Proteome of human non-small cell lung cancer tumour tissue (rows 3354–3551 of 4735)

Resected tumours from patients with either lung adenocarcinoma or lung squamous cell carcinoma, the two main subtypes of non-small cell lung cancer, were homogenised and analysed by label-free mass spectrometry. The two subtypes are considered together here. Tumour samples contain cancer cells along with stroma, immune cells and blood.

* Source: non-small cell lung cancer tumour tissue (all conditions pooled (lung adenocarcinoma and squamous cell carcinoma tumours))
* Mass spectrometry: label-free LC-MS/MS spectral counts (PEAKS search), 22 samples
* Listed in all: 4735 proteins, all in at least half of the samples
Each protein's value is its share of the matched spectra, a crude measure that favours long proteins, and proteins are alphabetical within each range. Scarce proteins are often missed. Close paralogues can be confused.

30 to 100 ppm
symbol,protein
ABCF2,ATP-binding cassette sub-family F member 2
ABRAXAS2,BRISC complex subunit Abraxas 2
ACSS3,"Acyl-CoA synthetase short-chain family member 3, mitochondrial"
AGTRAP,Type-1 angiotensin II receptor-associated protein
AKAP1,"A-kinase anchor protein 1, mitochondrial"
AKAP9,A-kinase anchor protein 9
ANKRD28,Serine/threonine-protein phosphatase 6 regulatory ankyrin repeat subunit A
AP1S1,AP-1 complex subunit sigma-1A
APOC1,Apolipoprotein C-I
ARMCX2,Armadillo repeat-containing X-linked protein 2
ATAD1,Outer mitochondrial transmembrane helix translocase
BABAM2,BRISC and BRCA1-A complex member 2
BCAR1,Breast cancer anti-estrogen resistance protein 1
BLOC1S3,Biogenesis of lysosome-related organelles complex 1 subunit 3
BPNT2,"Golgi-resident adenosine 3',5'-bisphosphate 3'-phosphatase"
C2CD5,C2 domain-containing protein 5
C8orf82,UPF0598 protein C8orf82
CAMK1D,Calcium/calmodulin-dependent protein kinase type 1D
CASP4,Caspase-4
CBR4,3-oxoacyl-[acyl-carrier-protein] reductase
CCDC9,Coiled-coil domain-containing protein 9
CCDC93,Coiled-coil domain-containing protein 93
CCZ1B/CCZ1,Vacuolar fusion protein CCZ1 homolog B
CD180,CD180 antigen
CD36,Platelet glycoprotein 4
CD40,Tumor necrosis factor receptor superfamily member 5
CD74,HLA class II histocompatibility antigen gamma chain
CD84,SLAM family member 5
CDH11,Cadherin-11
CDIPT,CDP-diacylglycerol--inositol 3-phosphatidyltransferase
CDK2,Cyclin-dependent kinase 2
CEACAM5/CEACAM6,Cell adhesion molecule CEACAM5
CHCHD2P9/CHCHD2,"Putative coiled-coil-helix-coiled-coil-helix domain-containing protein CHCHD2P9, mitochondrial"
CHCHD6,MICOS complex subunit MIC25
CLIC3,Chloride intracellular channel protein 3
CLIC5,Chloride intracellular channel protein 5
CMBL,Carboxymethylenebutenolidase homolog
COG4,Conserved oligomeric Golgi complex subunit 4
COG7,Conserved oligomeric Golgi complex subunit 7
COMMD10,COMM domain-containing protein 10
COMMD5,COMM domain-containing protein 5
COPS7A,COP9 signalosome complex subunit 7a
CPM,Carboxypeptidase M
CRTAP,Cartilage-associated protein
CST3,Cystatin-C
CTHRC1,Collagen triple helix repeat-containing protein 1
CTTNBP2NL,CTTNBP2 N-terminal-like protein
DAD1,Dolichyl-diphosphooligosaccharide--protein glycosyltransferase subunit DAD1
DCP1A,mRNA-decapping enzyme 1A
DCTD,Deoxycytidylate deaminase
DHODH,"Dihydroorotate dehydrogenase (quinone), mitochondrial"
DHX38,Pre-mRNA-splicing factor ATP-dependent RNA helicase PRP16
DNAJC1,DnaJ homolog subfamily C member 1
DOCK1,Dedicator of cytokinesis protein 1
DR1,Protein Dr1
DRAP1,Dr1-associated corepressor
DTYMK,Thymidylate kinase
EHD3,EH domain-containing protein 3
EIF1AX,"Eukaryotic translation initiation factor 1A, X-chromosomal"
EOGT,EGF domain-specific O-linked N-acetylglucosamine transferase
FABP4,"Fatty acid-binding protein, adipocyte"
FAM8A1,Protein FAM8A1
FBXO7,F-box only protein 7
FKBP7,Peptidyl-prolyl cis-trans isomerase FKBP7
FMO3,Flavin-containing monooxygenase 3
GALC,Galactocerebrosidase
GCSH,"Glycine cleavage system H protein, mitochondrial"
GFER,FAD-linked sulfhydryl oxidase ALR
GIMAP7,GTPase IMAP family member 7
GNL3,Guanine nucleotide-binding protein-like 3
GRSF1,G-rich sequence factor 1
GSTA1,Glutathione S-transferase A1
H1-3,Histone H1.3
H2AZ1/H2AZ2,Histone H2A.Z
HAAO,"3-hydroxyanthranilate 3,4-dioxygenase"
HCCS,Holocytochrome c-type synthase
HECTD3,E3 ubiquitin-protein ligase HECTD3
HLA-DQB1,"HLA class II histocompatibility antigen, DQ beta 1 chain"
HSPA12A,Heat shock 70 kDa protein 12A
IGBP1,Immunoglobulin-binding protein 1
IKBIP,Inhibitor of nuclear factor kappa-B kinase-interacting protein
IL18,Interleukin-18
IL1RN,Interleukin-1 receptor antagonist protein
INPP1,Inositol polyphosphate 1-phosphatase
INPP4A,Inositol polyphosphate-4-phosphatase type I A
INTS14,Integrator complex subunit 14
INTS5,Integrator complex subunit 5
IRAG1,"Inositol 1,4,5-triphosphate receptor associated 1"
ITSN1,Intersectin-1
KCMF1,E3 ubiquitin-protein ligase KCMF1
KIFBP,KIF-binding protein
L3HYPDH,Trans-3-hydroxy-L-proline dehydratase
LAMTOR2,Ragulator complex protein LAMTOR2
LARP4B,La-related protein 4B
LRRC15,Leucine-rich repeat-containing protein 15
LSM12,Protein LSM12
LTN1,E3 ubiquitin-protein ligase listerin
LYAR,Cell growth-regulating nucleolar protein
MIA2,Melanoma inhibitory activity protein 2
MICALL2,MICAL-like protein 2
MID1,E3 ubiquitin-protein ligase Midline-1
MINPP1,Multiple inositol polyphosphate phosphatase 1
MIOS,GATOR2 complex protein MIOS
MLST8,Target of rapamycin complex subunit LST8
MOB4,MOB-like protein phocein
MOCS3,Adenylyltransferase and sulfurtransferase MOCS3
MRPL1,Large ribosomal subunit protein uL1m
MRPL38,Large ribosomal subunit protein mL38
MRPL53,Large ribosomal subunit protein mL53
MRPS34,Small ribosomal subunit protein mS34
MT-ND5,NADH-ubiquinone oxidoreductase chain 5
MTA1,Metastasis-associated protein MTA1
MX2,Interferon-induced GTP-binding protein Mx2
NAAA,N-acylethanolamine-hydrolyzing acid amidase
NCOA5,Nuclear receptor coactivator 5
NDUFA4,Cytochrome c oxidase subunit NDUFA4
NDUFA7,NADH dehydrogenase [ubiquinone] 1 alpha subcomplex subunit 7
NDUFAF2,NADH dehydrogenase [ubiquinone] 1 alpha subcomplex assembly factor 2
NDUFAF3,NADH dehydrogenase [ubiquinone] 1 alpha subcomplex assembly factor 3
NDUFS5,NADH dehydrogenase [ubiquinone] iron-sulfur protein 5
NISCH,Nischarin
NLRX1,NLR family member X1
NUDCD2,NudC domain-containing protein 2
NUDCD3,NudC domain-containing protein 3
NUMBL,Numb-like protein
PCYT2,Ethanolamine-phosphate cytidylyltransferase
PEX19,Peroxisomal biogenesis factor 19
PFDN4,Prefoldin subunit 4
PHLDB1,Pleckstrin homology-like domain family B member 1
PI4K2A,Phosphatidylinositol 4-kinase type 2-alpha
PPFIA1,Liprin-alpha-1
PPIE,Peptidyl-prolyl cis-trans isomerase E
PPIG,Peptidyl-prolyl cis-trans isomerase G
PPP1R14A,Protein phosphatase 1 regulatory subunit 14A
PPWD1,Peptidylprolyl isomerase domain and WD repeat-containing protein 1
PRKCI,Protein kinase C iota type
PRPS1,Ribose-phosphate pyrophosphokinase 1
PTPN7,Tyrosine-protein phosphatase non-receptor type 7
PTPRE,Receptor-type tyrosine-protein phosphatase epsilon
PTPRJ,Receptor-type tyrosine-protein phosphatase eta
RAB13,Ras-related protein Rab-13
RBM15,RNA-binding protein 15
RBM22,Pre-mRNA-splicing factor RBM22
RBMS1,"RNA-binding motif, single-stranded-interacting protein 1"
REL,Proto-oncogene c-Rel
RETREG3,Reticulophagy regulator 3
RNPS1,RNA-binding protein with serine-rich domain 1
RPE,Ribulose-phosphate 3-epimerase
RRAGA,Ras-related GTP-binding protein A
RRP1B,Ribosomal RNA processing protein 1 homolog B
S100A14,Protein S100-A14
SAMD4B,Protein Smaug homolog 2
SBF1,Myotubularin-related protein 5
SCIN,Scinderin
SETD7,Histone-lysine N-methyltransferase SETD7
SHFL,Shiftless antiviral inhibitor of ribosomal frameshifting protein
SIPA1,Signal-induced proliferation-associated protein 1
SIRT2,NAD-dependent protein deacetylase sirtuin-2
SLC12A2,Solute carrier family 12 member 2
SLC12A9,Solute carrier family 12 member 9
SLC2A3/SLC2A14,"Solute carrier family 2, facilitated glucose transporter member 3"
SLC33A1,Acetyl-coenzyme A transporter 1
SLC34A2,Sodium-dependent phosphate transport protein 2B
SLC66A3,Solute carrier family 66 member 3
SOD1,Superoxide dismutase [Cu-Zn]
SPAST,Spastin
SPATA20,Spermatogenesis-associated protein 20
SPECC1L,Cytospin-A
SYNE3,Nesprin-3
SYNPO,Synaptopodin
TBCEL,Tubulin-specific chaperone cofactor E-like protein
TBRG4,FAST kinase domain-containing protein 4
THOC7,THO complex subunit 7
TMCO1,Calcium load-activated calcium channel
TRAPPC12,Trafficking protein particle complex subunit 12
TRAPPC8,Trafficking protein particle complex subunit 8
TRIO,Triple functional domain protein
TSC22D4,TSC22 domain family protein 4
TSPAN9,Tetraspanin-9
TUBB4A,Tubulin beta-4A chain
TUBGCP2,Gamma-tubulin complex component 2
UBE2E3,Ubiquitin-conjugating enzyme E2 E3
UBE4B,Ubiquitin conjugation factor E4 B
UBR5,E3 ubiquitin-protein ligase UBR5
USP19,Ubiquitin carboxyl-terminal hydrolase 19
VAMP7,Vesicle-associated membrane protein 7
VIRMA,Protein virilizer homolog
VPS33B,Vacuolar protein sorting-associated protein 33B
VPS37A,Vacuolar protein sorting-associated protein 37A
WBP11,WW domain-binding protein 11
WDFY4,WD repeat- and FYVE domain-containing protein 4
WDR43,WD repeat-containing protein 43
WFS1,Wolframin
XPO4,Exportin-4
YIPF3,Protein YIPF3
YME1L1,ATP-dependent zinc metalloprotease YME1L1
ZNF428,Zinc finger protein 428
ZRANB2,Zinc finger Ran-binding domain-containing protein 2